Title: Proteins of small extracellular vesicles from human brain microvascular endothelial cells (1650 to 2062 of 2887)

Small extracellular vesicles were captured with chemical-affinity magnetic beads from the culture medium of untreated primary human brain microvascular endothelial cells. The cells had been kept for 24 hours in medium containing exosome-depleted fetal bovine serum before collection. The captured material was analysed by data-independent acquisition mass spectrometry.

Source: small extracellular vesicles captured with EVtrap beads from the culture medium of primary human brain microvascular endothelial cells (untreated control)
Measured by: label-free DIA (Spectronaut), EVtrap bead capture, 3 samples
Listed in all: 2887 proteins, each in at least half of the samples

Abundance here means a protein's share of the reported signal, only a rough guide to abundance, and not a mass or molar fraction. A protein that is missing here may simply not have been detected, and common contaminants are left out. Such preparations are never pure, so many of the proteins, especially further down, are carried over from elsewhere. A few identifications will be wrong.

Rank	Gene name	Share (ppm)	Detected in	Usual location
1650	MAP7D1	16	3/3	cytoplasm and cytoskeleton
1651	GLOD4	16	3/3	mitochondrion
1652	CCDC124	16	3/3	cytoplasm and cytoskeleton
1653	EXOC5	16	3/3	cytoplasm and midbody
1654	THUMPD1	16	3/3	
1655	POLR1C	16	3/3	nucleus and nucleolus
1656	HM13	16	3/3	endoplasmic reticulum and membrane
1657	SRC	16	3/3	cell membrane and mitochondrion
1658	GTF2I	16	3/3	cytoplasm and nucleus
1659	DNPH1	16	3/3	cytoplasm and nucleus
1660	RPS15	16	3/3	cytoplasm
1661	SLU7	16	3/3	nucleus and cytoplasm
1662	TMEM132A	16	3/3	Golgi and endoplasmic reticulum
1663	C12orf10	16	3/3	
1664	NEO1	16	3/3	cell membrane
1665	HSD17B12	16	3/3	endoplasmic reticulum
1666	SELENOH	16	3/3	
1667	LYPLA2	16	3/3	cytoplasm
1668	MAN2B1	16	3/3	lysosome
1669	MAP1LC3A	16	3/3	cytoplasmic vesicle and autophagosome membrane
1670	RIC8A	16	3/3	cytoplasm and cell cortex
1671	HDAC2	16	3/3	nucleus and cytoplasm
1672	CELF1	16	3/3	nucleus and cytoplasm
1673	VPS33A	16	3/3	cytoplasmic vesicle and late endosome membrane
1674	ITSN1	16	2/3	endomembrane system and synapse
1675	ACAP1	16	3/3	recycling endosome membrane
1676	NRBP1	15	3/3	cytoplasm and cell cortex
1677	ZMPSTE24	15	3/3	endoplasmic reticulum and nucleus
1678	OSBPL9	15	3/3	late endosome membrane and Golgi
1679	CAST	15	3/3	
1680	B3GAT3	15	3/3	Golgi
1681	USP15	15	3/3	cytoplasm and nucleus
1682	MCU	15	3/3	mitochondrion
1683	H1FX	15	3/3	
1684	PPWD1	15	3/3	nucleus
1685	WDR77	15	3/3	nucleus and cytoplasm
1686	EFL1	15	3/3	
1687	TPP1	15	3/3	lysosome and melanosome
1688	ST3GAL1	15	3/3	Golgi and secreted
1689	DOCK1	15	3/3	cytoplasm and membrane
1690	ANGPTL4	15	3/3	secreted and extracellular space
1691	THBS3	15	3/3	
1692	SCCPDH	15	3/3	
1693	MTDH	15	3/3	endoplasmic reticulum and nucleus
1694	HOMER3	15	3/3	cytoplasm and postsynaptic density
1695	SEC23IP	15	3/3	cytoplasmic vesicle and copii-coated vesicle membrane
1696	CWF19L1	15	3/3	
1697	MRTO4	15	3/3	nucleus and nucleolus
1698	MRPL1	15	3/3	mitochondrion
1699	TFRC	15	3/3	cell membrane and melanosome
1700	CTSZ	15	3/3	lysosome
1701	ARHGAP18	15	3/3	cytoplasm
1702	HMGCL	15	3/3	mitochondrion and peroxisome
1703	CDK5RAP3	15	3/3	endoplasmic reticulum and cytoplasm
1704	NSFL1C	15	3/3	nucleus and Golgi
1705	PSME4	15	3/3	cytoplasm and cytosol
1706	JPT2	15	3/3	cytoplasm and nucleus
1707	EXOSC5	15	3/3	nucleus and nucleolus
1708	RNPS1	15	3/3	nucleus and cytoplasm
1709	EIF2AK2	15	3/3	cytoplasm and nucleus
1710	GALNT6	15	3/3	Golgi
1711	SEC62	15	3/3	endoplasmic reticulum
1712	FMC1/LUC7L2	15	3/3	mitochondrion
1713	PRDX5	15	3/3	mitochondrion and cytoplasm
1714	WFS1	15	3/3	endoplasmic reticulum and cytoplasmic vesicle
1715	EPS15L1	15	3/3	cell membrane and nucleus
1716	MGAT4B	15	3/3	Golgi
1717	OSGEP	15	3/3	cytoplasm and nucleus
1718	AP1S2	15	3/3	Golgi and cytoplasmic vesicle membrane
1719	NXN	15	3/3	cytoplasm and cytosol
1720	MVB12A	15	3/3	cytoplasm and nucleus
1721	LAMTOR1	15	3/3	lysosome and late endosome membrane
1722	SPR	14	3/3	cytoplasm
1723	SRI	14	3/3	cytoplasm and sarcoplasmic reticulum membrane
1724	RPA1	14	3/3	nucleus and pml body
1725	PRPF3	14	3/3	nucleus
1726	RANBP6	14	3/3	cytoplasm and nucleus
1727	PPP3CA	14	3/3	cytoplasm and cell membrane
1728	SLC30A7	14	3/3	Golgi and cytoplasmic vesicle
1729	PSMA5	14	3/3	cytoplasm and nucleus
1730	RAB27A	14	3/3	membrane and melanosome
1731	PNPT1	14	3/3	cytoplasm and mitochondrion
1732	MPDU1	14	3/3	membrane
1733	MTAP	14	3/3	cytoplasm and nucleus
1734	AP1S1	14	3/3	Golgi and cytoplasmic vesicle membrane
1735	IMPAD1	14	3/3	
1736	FXR1	14	3/3	cytoplasm and cytoplasmic ribonucleoprotein granule
1737	EMG1	14	3/3	nucleus and nucleolus
1738	NIPSNAP3A	14	3/3	cytoplasm and cytosol
1739	ENY2	14	3/3	nucleus and nucleoplasm
1740	TOR1AIP1	14	3/3	nucleus
1741	KDELC1	14	3/3	
1742	PFDN5	14	3/3	nucleus and cytoplasm
1743	DHX36	14	3/3	nucleus and cytoplasm
1744	NDUFA11	14	3/3	mitochondrion
1745	CAB39	14	3/3	cytoplasm
1746	AIP	14	3/3	cytoplasm
1747	PRAF2	14	3/3	endosome membrane
1748	GSPT2	14	3/3	cytoplasm
1749	ATP6AP2	14	3/3	endoplasmic reticulum and lysosome
1750	PLS1	14	3/3	cytoplasm and cell projection
1751	MGST3	14	3/3	mitochondrion
1752	SLC25A13	14	3/3	mitochondrion
1753	TPMT	14	3/3	cytoplasm
1754	SHOC2	14	3/3	cytoplasm and nucleus
1755	CD109	13	3/3	cell membrane
1756	LAP3	13	3/3	cytoplasm
1757	CD2AP	13	3/3	cytoplasm and cytoskeleton
1758	RHOA	13	3/3	cell membrane and cytoplasm
1759	TMTC3	13	3/3	membrane and endoplasmic reticulum
1760	CRAT	13	3/3	endoplasmic reticulum and peroxisome
1761	NCBP1	13	3/3	nucleus and cytoplasm
1762	ATG7	13	3/3	cytoplasm and preautophagosomal structure
1763	TUBG2	13	2/3	cytoplasm and cytoskeleton
1764	PCYOX1	13	3/3	lysosome
1765	NDUFS5	13	3/3	mitochondrion
1766	DHCR7	13	3/3	endoplasmic reticulum
1767	ACSL3	13	3/3	mitochondrion and peroxisome
1768	CAP2	13	3/3	cell membrane
1769	WDFY1	13	3/3	early endosome
1770	NPC1	13	3/3	late endosome membrane and lysosome
1771	USP10	13	3/3	cytoplasm and nucleus
1772	RPP30	13	3/3	nucleus and nucleolus
1773	VAPB	13	2/3	endoplasmic reticulum
1774	SPTLC2	13	3/3	endoplasmic reticulum
1775	HIST2H2BC	13	3/3	
1776	TRAPPC3	13	3/3	Golgi and endoplasmic reticulum
1777	OSTF1	13	3/3	cytoplasm
1778	ALDH18A1	13	3/3	mitochondrion
1779	PPIH	13	3/3	nucleus and cytoplasm
1780	LTN1	13	2/3	cytoplasm and cytosol
1781	SAMM50	13	2/3	mitochondrion and cytoplasm
1782	DDX27	13	3/3	nucleus and nucleolus
1783	PARVB	13	3/3	cell junction and focal adhesion
1784	MTMR6	13	2/3	cytoplasm and endoplasmic reticulum
1785	NEK9	13	3/3	cytoplasm and nucleus
1786	AKR1C3	13	3/3	cytoplasm
1787	GNPNAT1	13	3/3	Golgi and endosome membrane
1788	COPS7A	13	3/3	cytoplasm and nucleus
1789	UBTF	13	3/3	nucleus and nucleolus
1790	SIPA1	13	3/3	nucleus and cytoplasm
1791	RNPEP	13	3/3	secreted
1792	RRAGA	13	3/3	cytoplasm and nucleus
1793	HSPA13	13	3/3	microsome and endoplasmic reticulum
1794	ANP32E	13	3/3	cytoplasm and nucleus
1795	PGLS	13	3/3	cytoplasm
1796	CMAS	13	3/3	nucleus
1797	RPL32	13	3/3	cytoplasm
1798	GMDS	13	3/3	
1799	ZRANB2	13	3/3	nucleus
1800	PTPRE	13	3/3	cell membrane and cytoplasm
1801	AARSD1	13	3/3	cytoplasm
1802	PRKAA1	13	3/3	cytoplasm and nucleus
1803	TCOF1	13	3/3	nucleus and nucleolus
1804	UQCRQ	13	3/3	mitochondrion
1805	PBXIP1	13	3/3	cytoplasm and cytoskeleton
1806	PUS1	13	3/3	mitochondrion and nucleus
1807	COMMD2	13	3/3	cytoplasm
1808	LAMB2	12	3/3	secreted and extracellular space
1809	SLK	12	3/3	cytoplasm
1810	PGM3	12	3/3	
1811	PLP2	12	3/3	membrane
1812	TOMM22	12	3/3	mitochondrion
1813	FCGRT	12	3/3	cell membrane and endosome membrane
1814	GFM1	12	2/3	mitochondrion
1815	COL8A1	12	3/3	secreted and extracellular space
1816	PPP6C	12	3/3	mitochondrion and cytoplasm
1817	HOOK3	12	3/3	cytoplasm and cytoskeleton
1818	HTATIP2	12	3/3	cytoplasm
1819	RPL36	12	3/3	cytoplasm and cytosol
1820	GNPDA1	12	3/3	cytoplasm
1821	EXOSC2	12	3/3	cytoplasm and nucleus
1822	RAB18	12	3/3	endoplasmic reticulum and Golgi
1823	PACS1	12	3/3	Golgi
1824	DPM1	12	3/3	endoplasmic reticulum
1825	EXOSC1	12	3/3	nucleus and nucleolus
1826	RRAGC	12	3/3	cytoplasm and nucleus
1827	GEMIN5	12	2/3	nucleus and nucleoplasm
1828	ITGA3	12	3/3	cell membrane and cell projection
1829	SNAPIN	12	3/3	membrane and cytoplasm
1830	GOLT1B	12	3/3	Golgi
1831	UBE2Z	12	3/3	cytoplasm and nucleus
1832	PRPF40A	12	3/3	nucleus
1833	TMCO1	12	3/3	endoplasmic reticulum and Golgi
1834	PSMB1	12	3/3	cytoplasm and nucleus
1835	HLA-B	12	3/3	cell membrane and endoplasmic reticulum
1836	NDUFV2	12	3/3	mitochondrion
1837	ATP6V1D	12	3/3	membrane and cytoplasmic vesicle
1838	MCM4	12	3/3	nucleus and chromosome
1839	CDK17	12	3/3	
1840	VASN	12	2/3	membrane and secreted
1841	ILVBL	12	3/3	endoplasmic reticulum
1842	TPR	12	3/3	nucleus and nuclear pore complex
1843	DR1	12	2/3	nucleus
1844	MAP2K2	12	3/3	cytoplasm and membrane
1845	REXO2	12	3/3	mitochondrion and cytoplasm
1846	EPB41L2	12	3/3	cytoplasm and cytoskeleton
1847	SEC63	12	3/3	endoplasmic reticulum
1848	PCYOX1L	12	3/3	secreted
1849	TMED4	12	2/3	endoplasmic reticulum
1850	COMMD3	12	3/3	cytoplasm and nucleus
1851	TSG101	12	3/3	cytoplasm and early endosome membrane
1852	ATXN2L	12	3/3	membrane and cytoplasm
1853	SUMO1	12	3/3	nucleus and cytoplasm
1854	MPP5	11	3/3	
1855	PTK7	11	3/3	membrane and cell junction
1856	PAPOLA	11	3/3	cytoplasm and nucleus
1857	ROCK1	11	3/3	cytoplasm and cytoskeleton
1858	SEC24A	11	3/3	cytoplasmic vesicle and copii-coated vesicle membrane
1859	YARS2	11	3/3	mitochondrion
1860	SCFD1	11	3/3	cytoplasm and endoplasmic reticulum
1861	RAB3GAP2	11	3/3	cytoplasm and endoplasmic reticulum
1862	DIP2A	11	3/3	cell membrane and mitochondrion
1863	LIN7C	11	3/3	cell membrane and basolateral cell membrane
1864	CRKL	11	3/3	
1865	GALNT10	11	3/3	Golgi
1866	MIEN1	11	3/3	cytoplasm and cytosol
1867	ATG3	11	3/3	cytoplasm
1868	AKAP12	11	3/3	cytoplasm and cell cortex
1869	C7orf50	11	3/3	
1870	BAG2	11	3/3	
1871	CDKN2AIP	11	3/3	nucleus and nucleoplasm
1872	MAGT1	11	3/3	cell membrane and endoplasmic reticulum
1873	SLC9A3R2	11	3/3	
1874	MRE11	11	3/3	nucleus and chromosome
1875	MOB2	11	3/3	nucleus and cytoplasm
1876	sept.08	11	3/3	
1877	FOCAD	11	3/3	cell junction and focal adhesion
1878	NUP88	11	3/3	nucleus and nuclear pore complex
1879	GTF2F1	11	3/3	nucleus
1880	AP3D1	11	3/3	cytoplasm and Golgi
1881	PES1	11	3/3	nucleus and nucleolus
1882	TKFC	11	3/3	
1883	NOP2	11	3/3	nucleus and nucleolus
1884	EIF2B3	11	3/3	cytoplasm and cytosol
1885	CD47	11	3/3	cell membrane
1886	EIF4G3	11	3/3	
1887	AP3M2	11	3/3	Golgi and cytoplasmic vesicle membrane
1888	PLD3	11	3/3	endoplasmic reticulum and lysosome
1889	ARHGAP29	11	3/3	
1890	SAMHD1	11	3/3	nucleus and chromosome
1891	SLAIN2	11	3/3	cytoplasm and cytoskeleton
1892	ARL2	11	3/3	mitochondrion and cytoplasm
1893	PABPN1	10	2/3	nucleus and cytoplasm
1894	UCHL3	10	3/3	cytoplasm
1895	ACIN1	10	3/3	nucleus and nucleoplasm
1896	NUP54	10	3/3	nucleus and nuclear pore complex
1897	USP8	10	2/3	cytoplasm and nucleus
1898	TNKS1BP1	10	3/3	nucleus and cytoplasm
1899	APPL1	10	3/3	early endosome membrane and nucleus
1900	TTC9C	10	3/3	
1901	PTPN12	10	3/3	cytoplasm and cell junction
1902	KIF2A	10	3/3	cytoplasm and cytoskeleton
1903	PARP4	10	3/3	cytoplasm and nucleus
1904	RHOT1	10	3/3	mitochondrion
1905	LRRFIP2	10	3/3	
1906	TAX1BP3	10	3/3	cytoplasm and nucleus
1907	ZPR1	10	3/3	nucleus and nucleolus
1908	ALYREF	10	3/3	nucleus and cytoplasm
1909	SKP1	10	3/3	
1910	BIRC6	10	3/3	Golgi and endosome
1911	TMEM30A	10	3/3	membrane and cell membrane
1912	MLKL	9.9	3/3	cytoplasm and cell membrane
1913	PPP4R3A	9.9	3/3	cytoplasm and cytoskeleton
1914	WDR36	9.9	3/3	nucleus and nucleolus
1915	DNMT1	9.9	3/3	nucleus
1916	CCNYL1	9.9	3/3	cell membrane
1917	ACSF2	9.9	3/3	mitochondrion
1918	OAT	9.9	3/3	mitochondrion
1919	PGM1	9.9	2/3	cytoplasm
1920	SP100	9.8	3/3	nucleus and pml body
1921	LARP7	9.7	3/3	nucleus and nucleoplasm
1922	RPA3	9.7	3/3	nucleus
1923	CCDC93	9.6	3/3	early endosome
1924	NFKB1	9.6	3/3	cytoplasm and nucleus
1925	PRNP	9.6	3/3	
1926	RNMT	9.6	3/3	nucleus
1927	USP4	9.6	3/3	cytoplasm and nucleus
1928	SAR1B	9.6	3/3	endoplasmic reticulum and Golgi
1929	SMPD4	9.6	2/3	endoplasmic reticulum and Golgi
1930	GALK2	9.6	3/3	
1931	RAB29	9.5	3/3	cell membrane and cytoplasm
1932	GBF1	9.5	3/3	Golgi and endoplasmic reticulum
1933	LMAN2L	9.5	3/3	endoplasmic reticulum and Golgi
1934	UTP20	9.5	3/3	nucleus and nucleolus
1935	SLC9A3R1	9.4	3/3	
1936	DAPK3	9.4	3/3	nucleus and pml body
1937	LUC7L	9.4	3/3	
1938	TXNDC9	9.4	3/3	cytoplasm and nucleus
1939	TMEM41A	9.3	2/3	membrane
1940	EXOC4	9.3	3/3	midbody and midbody ring
1941	IER3IP1	9.3	3/3	endoplasmic reticulum
1942	TSPAN14	9.3	3/3	cell membrane
1943	SEC22B	9.3	3/3	endoplasmic reticulum and Golgi
1944	CRIM1	9.3	3/3	secreted and cell membrane
1945	RHEB	9.2	3/3	endomembrane system and lysosome
1946	TBC1D13	9.2	3/3	membrane and cytoplasm
1947	CCDC47	9.2	3/3	endoplasmic reticulum and rough endoplasmic reticulum membrane
1948	GPX8	9.2	3/3	membrane
1949	SF3B5	9.2	3/3	nucleus
1950	NIT2	9.2	2/3	cytoplasm
1951	NDUFA6	9.2	3/3	mitochondrion
1952	PKN1	9.2	3/3	cytoplasm and nucleus
1953	NAA20	9.2	3/3	cytoplasm and nucleus
1954	MRPL46	9.1	3/3	mitochondrion
1955	SMAD3	9.1	3/3	cytoplasm and nucleus
1956	RPRD1A	9.1	3/3	nucleus
1957	PSAT1	9	3/3	
1958	CDK7	9	3/3	nucleus and cytoplasm
1959	TSPAN3	9	2/3	membrane
1960	NUP62	9	3/3	nucleus and nuclear pore complex
1961	RPP14	9	3/3	nucleus and nucleolus
1962	BCAT1	8.9	3/3	cytoplasm
1963	TCIRG1	8.9	3/3	membrane
1964	MMAB	8.9	3/3	mitochondrion
1965	EXOSC9	8.9	3/3	cytoplasm and nucleus
1966	CYFIP2	8.9	3/3	cytoplasm and nucleus
1967	POGLUT1	8.9	3/3	endoplasmic reticulum
1968	TRIM22	8.8	2/3	cytoplasm and nucleus
1969	EIF2B5	8.8	3/3	cytoplasm and cytosol
1970	STXBP2	8.8	3/3	
1971	YTHDF2	8.8	3/3	cytoplasm and cytosol
1972	VAC14	8.7	3/3	endosome membrane and microsome membrane
1973	CDH13	8.7	3/3	cell membrane and cytoplasm
1974	GTPBP1	8.7	3/3	cytoplasm
1975	OCIAD1	8.7	2/3	endosome
1976	ATP6V0A1	8.7	3/3	cytoplasmic vesicle and clathrin-coated vesicle membrane
1977	CPSF3	8.6	3/3	nucleus
1978	SRSF4	8.6	3/3	nucleus
1979	ATP8B1	8.6	3/3	cell membrane and apical cell membrane
1980	TMED1	8.6	3/3	cell membrane and endoplasmic reticulum
1981	SORBS2	8.5	2/3	cytoplasm and perinuclear region
1982	PPP1R18	8.5	3/3	cytoplasm and cytoskeleton
1983	VPS28	8.5	3/3	cell membrane and late endosome membrane
1984	TRAPPC1	8.5	3/3	Golgi and endoplasmic reticulum
1985	DCAF8	8.4	3/3	nucleus and cytoplasm
1986	ATXN10	8.4	3/3	cytoplasm and perinuclear region
1987	ASCC2	8.4	3/3	nucleus
1988	TMEM167A	8.4	3/3	Golgi
1989	CDC27	8.4	2/3	nucleus and cytoplasm
1990	POLR2A	8.4	3/3	nucleus and cytoplasm
1991	EIF1AX	8.3	3/3	cytoplasm
1992	CD81	8.3	2/3	cell membrane and basolateral cell membrane
1993	DLGAP4	8.3	3/3	membrane
1994	RRP12	8.3	3/3	nucleus and nucleolus
1995	WDR26	8.3	2/3	cytoplasm and nucleus
1996	DSP	8.2	2/3	cell junction and desmosome
1997	AKAP8L	8.2	3/3	nucleus and pml body
1998	ATP6V1H	8.2	3/3	cytoplasmic vesicle and clathrin-coated vesicle membrane
1999	RAI14	8.2	3/3	cytoplasm and cytoskeleton
2000	YBX3	8.2	3/3	cytoplasm and nucleus
2001	UPF2	8.2	3/3	cytoplasm and perinuclear region
2002	WASH3P/WASH2P	8.2	2/3	early endosome and early endosome membrane
2003	AQR	8.1	2/3	nucleus and nucleoplasm
2004	GTF2F2	8.1	3/3	nucleus
2005	WDR3	8.1	3/3	nucleus and nucleolus
2006	DDAH1	8.1	3/3	
2007	CDKN2AIPNL	8	3/3	
2008	NIT1	8	2/3	mitochondrion and cytoplasm
2009	METTL1	8	3/3	nucleus
2010	CNTNAP1	8	3/3	membrane and cell junction
2011	TBCE	8	3/3	cytoplasm and cytoskeleton
2012	UBE2T	7.9	2/3	nucleus
2013	DBR1	7.9	3/3	nucleus
2014	ELMO1	7.9	3/3	cytoplasm and cell membrane
2015	SSNA1	7.9	2/3	nucleus and cytoplasm
2016	ARMCX3	7.9	3/3	mitochondrion and cytoplasm
2017	LMCD1	7.9	3/3	cytoplasm and nucleus
2018	DHX29	7.9	3/3	cytoplasm
2019	PSMB6	7.9	3/3	cytoplasm and nucleus
2020	PPM1G	7.9	3/3	cytoplasm and membrane
2021	MRPL39	7.9	3/3	mitochondrion
2022	PPP1R10	7.9	2/3	nucleus and chromosome
2023	TBC1D9B	7.9	3/3	membrane
2024	DLG1	7.8	2/3	cell membrane and basolateral cell membrane
2025	NUMB	7.8	3/3	cell membrane and endosome membrane
2026	GLTP	7.8	2/3	cytoplasm
2027	PFDN1	7.8	2/3	
2028	CNPY3	7.8	2/3	endoplasmic reticulum
2029	ZNF185	7.8	3/3	cytoplasm and cytoskeleton
2030	XRCC4	7.8	3/3	nucleus and chromosome
2031	DDX58	7.8	3/3	
2032	WDR13	7.8	3/3	nucleus
2033	PSMB4	7.8	3/3	cytoplasm and nucleus
2034	NUP43	7.8	3/3	chromosome and centromere
2035	YLPM1	7.8	3/3	nucleus
2036	DOCK6	7.7	3/3	cytoplasm and perinuclear region
2037	OXSR1	7.7	2/3	cytoplasm
2038	GMFB	7.7	3/3	
2039	MTMR9	7.7	3/3	cytoplasm and cell projection
2040	FAM120A	7.7	2/3	cytoplasm and cell membrane
2041	PALLD	7.7	3/3	cytoplasm and cytoskeleton
2042	PARK7	7.7	2/3	cell membrane and cytoplasm
2043	SDF4	7.6	2/3	Golgi and cytoplasm
2044	NUP107	7.6	3/3	nucleus and nuclear pore complex
2045	CPD	7.6	3/3	cell membrane
2046	FNTA	7.6	3/3	
2047	EXOSC10	7.6	3/3	cytoplasm and nucleus
2048	PEX11B	7.6	3/3	peroxisome
2049	CACNA2D1	7.5	3/3	membrane and cell membrane
2050	ELAC2	7.5	3/3	mitochondrion and nucleus
2051	LRRC57	7.5	3/3	membrane
2052	IDH3B	7.5	3/3	mitochondrion
2053	G3BP2	7.4	3/3	cytoplasm and stress granule
2054	DARS2	7.4	3/3	mitochondrion
2055	RPA2	7.4	3/3	nucleus and pml body
2056	CCDC6	7.4	2/3	cytoplasm and cytoskeleton
2057	TOR1A	7.4	3/3	endoplasmic reticulum and nucleus
2058	THBS2	7.4	3/3	
2059	FAM162A	7.3	3/3	mitochondrion
2060	CARM1	7.3	3/3	nucleus and cytoplasm
2061	ACAP2	7.3	3/3	cell membrane and endosome membrane
2062	PCID2	7.3	3/3	cytoplasm and nucleus